## Homo sapiens RAB20 (Ras-related protein Rab-20)

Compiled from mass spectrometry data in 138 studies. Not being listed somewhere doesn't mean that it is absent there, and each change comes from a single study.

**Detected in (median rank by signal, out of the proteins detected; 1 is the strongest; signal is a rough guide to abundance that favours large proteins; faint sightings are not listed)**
• patient-derived tumoroids: #580 of 6600 (1 study)
• prostate tumor orthograft (Homo sapiens with Mus musculus): #570 of 3100 (1 study)
• SW1463 cells: #1800 of 8600 (1 study)
• NCI-H660 cells: #2100 of 9500 (1 study)
• saliva: #680 of 1000 (1 study)
• blood platelets: #1400 of 4100 (1 study)
• SK-BR-3 cells: #1700 of 5600 (1 study)
• SW620 cells: #2200 of 6700 (4 studies, 300 to 2900)
• cultured cancer cells: #2600 of 8300 (1 study)
• HCT-15 cells: #2100 of 5400 (1 study)
• jejunal enteroids: #2400 of 6700 (1 study)
• iPSC-derived microglia: #2500 of 6700 (2 studies, 1800 to 3100)
• VCaP cells: #2400 of 6300 (2 studies, 2000 to 2700)
• hepatocytes: #2200 of 5100 (1 study)
• granulosa cells: #2100 of 4600 (3 studies, 2000 to 2500)
• monocyte-derived macrophages: #2500 of 5700 (4 studies, 1900 to 3400)
• iPSC-derived cardiomyocytes: #3500 of 11000 (1 study)
• iPSC-derived dopaminergic neurons: #3100 of 8800 (1 study)
• exocrine pancreas parenchyma: #2700 of 5900 (1 study)
• SW480 cells: #3000 of 7400 (6 studies, 2800 to 3500)
• adipose tissue mast cells: #1900 of 3000 (1 study)
• skin mast cells: #1900 of 2900 (1 study)
• LPS141 cells: #2900 of 6600 (1 study)
• HT-29 cells: #3400 of 8300 (4 studies, 2100 to 4600)
• LS180 cells: #4100 of 11000 (1 study)
• skin-derived mast cells: #2600 of 4100 (1 study)
• LS1034 cells: #3600 of 7900 (1 study)
• liver: #2900 of 5000 (2 studies, 2400 to 3300)
• enteroids: #3200 of 6300 (1 study)
• bronchoalveolar lavage fluid: #2800 of 4600 (1 study)
• peripheral blood mononuclear cells: #3400 of 6600 (1 study)
• mature monocyte-derived dendritic cells: #2600 of 3800 (1 study)
• synovial membrane: #3500 of 7000 (1 study)
• LS174T cells: #3300 of 6000 (1 study)
• KM12SM cells: #3500 of 6700 (1 study)
• microglia: #3700 of 7200 (1 study)
• HepG2 cells: #4000 of 8200 (7 studies, 2400 to 6100)
• MDA-MB-468 cells: #4000 of 8200 (2 studies, 2900 to 5000)
• colon organoids: #3900 of 7500 (1 study)
• HL-60 cells: #3500 of 5900 (1 study)
• DLD-1 cells: #4000 of 7800 (4 studies, 3100 to 4900)
• NCI-H1568 cells: #3900 of 7200 (1 study)
• jejunal enterocytes: #3600 of 6200 (1 study)
• renal proximal tubular epithelial cells (Homo sapiens with BK polyomavirus): #4100 of 7500 (1 study)
• U937 cells: #3300 of 4900 (1 study)
• T47D cells: #3600 of 5600 (3 studies, 2200 to 4000)
• THP-1 cells: #3800 of 6000 (1 study)
• renal proximal tubular epithelial cells: #4200 of 7500 (1 study)
• colorectal cancer organoids: #3800 of 6200 (1 study)
• MV4-11 cells: #4200 of 7400 (3 studies, 3700 to 6100)
• iPSC-derived macrophages: #4700 of 9100 (1 study)
• A375 cells: #3900 of 6100 (3 studies, 3000 to 5700)
• GP2d cells: #3900 of 6200 (1 study)
• SU.86.86 cells: #4500 of 7900 (1 study)
• LNCaP cells: #4700 of 8800 (1 study)
• transplanted colon organoids: #4100 of 6700 (1 study)
• A-498 cells: #4300 of 7400 (1 study)
• EGI-1 cells: #3800 of 5800 (1 study)
• intestinal organoid monolayers (Homo sapiens with microbial community): #4000 of 6300 (1 study)
• colon goblet cells: #4200 of 6800 (1 study)
• SK-MEL-28 cells: #5300 of 11000 (1 study)
• liver metastasis: #4300 of 7000 (1 study)
• urothelial cells: #4500 of 7500 (1 study)
• embryonic stem cells: #4900 of 8900 (1 study)
• HCT116 cells: #4800 of 8700 (4 studies, 4100 to 6200)
• pancreatic cancer cells: #4100 of 6300 (1 study)
• kidney: #4200 of 6400 (1 study)
• MEL202 R625G-DEG cells: #4700 of 7900 (1 study)
• thoracic aorta: #4400 of 6800 (1 study)
• urothelial cells (Homo sapiens with BK polyomavirus): #4600 of 7500 (1 study)
• HT-1080 cells: #4900 of 8200 (1 study)
• SNU-C5 cells: #4800 of 8000 (1 study)
• SNU-C5 cells (Homo sapiens with Escherichia coli): #5100 of 9100 (1 study)
• BT-20 cells: #4900 of 8100 (1 study)
• colorectal tumor: #5500 of 10000 (1 study)
• U1 cells (Homo sapiens with Human immunodeficiency virus 1): #4400 of 6400 (1 study)
• MDA-MB-231 cells: #5400 of 9500 (2 studies, 4600 to 6200)
• MFM223 and MDA-MB-231 cells: #4600 of 6900 (1 study)
• jejunal mucosa: #4500 of 6400 (1 study)
• MCF7 cells: #4900 of 7400 (2 studies, 4000 to 5700)
• lung: #5400 of 8800 (1 study)
• 22Rv1 cells: #5000 of 7300 (1 study)
• Huh7 cells: #5600 of 9000 (2 studies, 4800 to 6300)
• placenta barrier model: #4900 of 7000 (1 study)
• KBM-7 cells: #5200 of 7500 (1 study)
• PC-3 cells: #5700 of 9000 (1 study)
• prostate cancer cells: #6400 of 9600 (1 study)
• foreskin fibroblasts: #6100 of 8800 (1 study)
• embryoid bodies: #6400 of 9500 (1 study)
• induced pluripotent stem cells: #6500 of 9600 (1 study)

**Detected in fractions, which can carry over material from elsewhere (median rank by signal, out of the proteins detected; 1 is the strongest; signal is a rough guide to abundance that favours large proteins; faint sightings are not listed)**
• amniotic fluid, extracellular vesicles: #950 of 3400 (1 study)

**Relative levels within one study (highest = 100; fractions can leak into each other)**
• large intestine cancer cell lines 100, stomach cancer cell lines 67, endometrium cancer cell lines 46, breast cancer cell lines 46, down to soft tissue cancer cell lines 8
• SK-BR-3 cells 100, HCC1954 cells 35, HCC1937 cells 34, HCC70 cells 31, down to HCC1187 cells 16
• T47D cells 100, MDA-MB-157 cells 70, HCC1419 cells 63, BT-20 cells 55, down to SUM149PT cells 30
• SUM185PE cells 100, MDA-MB-468 cells 56, HCC1937 cells 56, HCC1599 cells 48, down to BT-549 cells 32
• Kupffer cells 100, hepatocytes 53, liver sinusoidal endothelial cells 2
• embryoid bodies 100, embryonic stem cells 82, foreskin fibroblasts 47
• 697 cells 100, COG-LL-394h cells 94, NALM-6 cells 91, REH cells 77, down to Jurkat cells 14
• fractions of MDA-MB-231 cells: small extracellular vesicles 100, blebbisomes 47, motile vesicles 30, large extracellular vesicles 21

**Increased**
• EBV infection (4 days) vs uninfected — primary B cells isolated from human peripheral blood and cultured — 2.1× (n=3)
• EBV infection (7 days) vs uninfected — primary B cells isolated from human peripheral blood and cultured — 2.9× (n=3)
• EBV infection (14 days) vs uninfected — primary B cells isolated from human peripheral blood and cultured — 3.4× (n=3)
• STM METTL3 inhibitor vs DMSO — cultured human cells — 1.8× (n=4)
• DAP5 shRNA knockdown vs non-targeting shRNA — human H9 embryonic stem cells grown on Matrigel after passage on mouse feeder fibroblasts — 2× (n=4)
• gefitinib-resistant HCC827/GR vs parental HCC827 — human HCC827 lung adenocarcinoma cells — 2.3× (n=3)
• BRG1 knockout after 8 months vs early time point — human HCT116 colorectal cancer cells — 1.5× (n=2)
• MG132 (from 2 h after infection) vs no MG132, in vaccinia virus infection at 12 h — human HFFF-TERT fibroblasts — 1.3× (n=3)
• day 4 of differentiation vs day 0 iPSCs — human Ff-I01 iPSCs differentiated into hepatocyte-like cells in 2D culture — 4.6× (n=2)
• day 7 of differentiation vs day 0 iPSCs — human Ff-I01 iPSCs differentiated into hepatocyte-like cells in 2D culture — 4.2× (n=3)
• day 9 of differentiation vs day 0 iPSCs — human Ff-I01 iPSCs differentiated into hepatocyte-like cells in 2D culture — 2× (n=3)
• chronic BRAF-inhibitor resistant vs parental, both DMSO-treated — human K029A melanoma cells — 1.5× (n=3)
• pitavastatin plus GGPP vs pitavastatin alone, in BRAF-inhibitor resistant cells — human K029A melanoma cells — 3.1× (n=3)
• MYLIP knockdown vs non-targeting control — lysosomes isolated by Lyso-IP from human K562 CRISPRi cells (total lysosomal extract) — 1.4× (n=3)
• LNCaP prostate cancer cells vs benign RWPE-1 cells, both in MEM — human LNCaP prostate cancer cells vs human RWPE-1 benign prostate epithelial cells — 2.1× (n=3)
• long-term estrogen-deprived (LTED) vs parental, both serum-starved and unstimulated — human MCF7 breast cancer cells — 2× (n=3)
• tamoxifen-resistant (TAMR) vs parental, both serum-starved and unstimulated — human MCF7 breast cancer cells — 3.9× (n=3)
• long-term estrogen-deprived (LTED) cells in their own estrogen-free medium vs parental cells in normal medium — human MCF7 breast cancer cells — 2.3× (n=3)
• tamoxifen-resistant (TAMR) cells with 4-hydroxytamoxifen vs parental cells in normal medium — human MCF7 breast cancer cells — 2.8× (n=3)
• long-term estrogen deprivation vs parental regular medium — human MCF7 breast cancer cells — 2.5× (n=3)
• doxycycline-induced CDS2 knockout vs DMSO vehicle — human MP41 uveal melanoma cells expressing Cas9 with a doxycycline-inducible CDS2 sgRNA — 1.4× (n=3)
• IFN-γ (24 h) vs no IFN-γ, both with negative control siRNA — human NCI-H1944 lung adenocarcinoma cells — 1.4× (n=3)
• IFN-γ (48 h) vs no IFN-γ, both with negative control siRNA — human NCI-H1944 lung adenocarcinoma cells — 1.5× (n=3)
• IFN-γ (24 h) vs no IFN-γ, both with PTP4A1 siRNA — human NCI-H1944 lung adenocarcinoma cells — 1.6× (n=3)
• IFN-γ (48 h) vs no IFN-γ, both with PTP4A1 siRNA — human NCI-H1944 lung adenocarcinoma cells — 1.7× (n=3)
• hypoxia (1% O2, 24 h) vs normoxia (20% O2, 24 h) — primary proximal tubular epithelial cells cultured from human kidney — 1.3× (n=3)
• rosiglitazone vs DMSO (4 days) — in vitro differentiated human SGBS adipocytes — 3.1× (n=4)
• 10 µM TBBPA vs DMSO (4 days) — in vitro differentiated human SGBS adipocytes — 1.9× (n=4)
• 10 µM TBBPS vs DMSO (4 days) — in vitro differentiated human SGBS adipocytes — 2.1× (n=4)
• 10 µM TCBPA vs DMSO (4 days) — in vitro differentiated human SGBS adipocytes — 1.6× (n=4); this study has 6 more such comparisons
• differentiation for 10 days vs undifferentiated, wild type — human SH-SY5Y neuroblastoma cells — 3.3× (n=3)
• hypoxia vs normoxia, both at pH 7.4 — human SW1222 colorectal cancer cells — 1.7× (n=3)
• DON vs untreated — human U937 promonocytic cells — 1.4× (n=3)
• DON plus prostratin vs untreated — human U937 promonocytic cells — 1.5× (n=3)

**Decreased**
• 3D culture vs 2D adherent culture, control shGFP cells — human A673 Ewing sarcoma cells — 1.6× (n=3)
• c9+FTLD-TDP vs healthy control — brain tissue from human donors — 2.5× (n=10)
• 100 U interferon-beta vs vehicle at time point 7 — primary human CD4 T cells — 1.8× (n=4)
• embryoid bodies vs iPSCs — embryoid bodies differentiated from human hi12 iPSCs vs human hi12 induced pluripotent stem cells — 2.1× (n=3)
• embryoid body differentiation vs undifferentiated stem cells — embryoid bodies differentiated from human H9 embryonic stem cells vs human H9 embryonic stem cells — 1.3× (n=3)
• STIL vs FOXJ1-negative epithelium — laser-microdissected epithelial cells from human fallopian tube lesions and high-grade serous carcinoma — 1.6× (n=8)
• auxin-induced UPF1 depletion (15 h) vs DMSO — human HCT116 cells with auxin-inducible degron-tagged UPF1 — 1.6× (n=5)
• auxin-induced UPF1 depletion (18 h) vs DMSO — human HCT116 cells with auxin-inducible degron-tagged UPF1 — 1.6× (n=5)
• auxin-induced UPF1 depletion (24 h) vs DMSO — human HCT116 cells with auxin-inducible degron-tagged UPF1 — 1.7× (n=4)
• induced hepatocytes vs iPSCs, both control — induced hepatocytes differentiated from human iPSCs in culture vs human induced pluripotent stem cells — quantified only in iPSC control (n=5)
• day 1 vs day 0 of neuronal differentiation — H9 human embryonic stem cells differentiating into induced neurons by NGN2 induction — 1.6× (n=2)
• day 2 vs day 0 of neuronal differentiation — H9 human embryonic stem cells differentiating into induced neurons by NGN2 induction — 3.1× (n=2)
• day 4 vs day 0 of neuronal differentiation — H9 human embryonic stem cells differentiating into induced neurons by NGN2 induction — 4× (n=2)
• day 6 vs day 0 of neuronal differentiation — H9 human embryonic stem cells differentiating into induced neurons by NGN2 induction — 4.4× (n=2); this study has 3 more such comparisons
• iPSC-derived endothelial cells (day 21) vs undifferentiated iPSCs — human iPSC-derived endothelial cells vs human induced pluripotent stem cells — quantified only in iPSC (n=3)
• pitavastatin (24 h) vs DMSO — human K029A melanoma cells — 1.5× (n=3)
• pitavastatin (24 h) vs DMSO, in BRAF-inhibitor resistant cells — human K029A melanoma cells — 3.3× (n=3)
• pitavastatin (24 h) vs DMSO, in LacZ-expressing cells — chronically BRAF-inhibitor adapted human K029A melanoma cells — 4.1× (n=3)
• lymphocyte-rich hepatocellular carcinoma vs adjacent normal tissue — formalin-fixed paraffin-embedded liver tissue from patients with hepatocellular carcinoma — 1.5× (n=13)
• 10 nM R1881 vs ethanol vehicle — human LNCaP cells grown in charcoal-stripped serum medium — 1.6× (n=3)
• squamous cell carcinoma vs adenocarcinoma — early-stage non-small cell lung cancer tumours — 1.5× (n=32)
• 100 nM crenolanib vs DMSO control — extracellular vesicles secreted by human MOLM-14 acute myeloid leukemia cells — 2× (n=3)
• 10 nM crenolanib plus 50 nM HPI-1 vs DMSO control — extracellular vesicles secreted by human MOLM-14 acute myeloid leukemia cells — 1.6× (n=3)
• interleukin-4 (M2a polarisation) vs M-CSF-only control — surface proteins of human monocyte-derived macrophages differentiated in culture from CD14+ blood monocytes — 2.1× (n=2)
• prostratin vs untreated — human U937 promonocytic cells — 1.4× (n=3)
• TBXT-inhibiting DARPin D4 vs control DARPin E3_5, both with non-targeting sgRNA — human UM-Chor1 chordoma cells expressing Cas9 — 2.8× (n=3)

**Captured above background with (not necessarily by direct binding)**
• StcE E447D pull-down vs unenriched lysate — StcE E447D mucin pull-downs from human SK-BR-3 breast cancer cell lysate vs human SK-BR-3 breast cancer cell lysate — 65× (n=3)

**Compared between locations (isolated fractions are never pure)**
• primary adipocytes vs stromal vascular fraction — Homo sapiens — 1.8× higher (n=7)
• membrane/organelle fraction vs cytosol, resting cells — Homo sapiens CD4+ T cells — 3.6× higher (n=3)
• HCT116 vs HCT15 cells, both with BSA vehicle — Homo sapiens — 3.7× lower (n=6)
• liver sinusoidal endothelial cells vs hepatocytes — Homo sapiens — 25× lower (n=3)
• MoVes vs small EVs — extracellular vesicles from human MDA-MB-231 breast cancer cells — 3.1× lower (n=3)
• ductal organoids vs exocrine tissue — Homo sapiens — quantified only in Ductal organoids (n=2)

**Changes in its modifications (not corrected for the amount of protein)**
• S142 phosphorylation (Q9NX57): vvDD-IL2 vaccinia virus infection vs mock — human PANC-1 pancreatic carcinoma cells — 1.5× lower (n=4)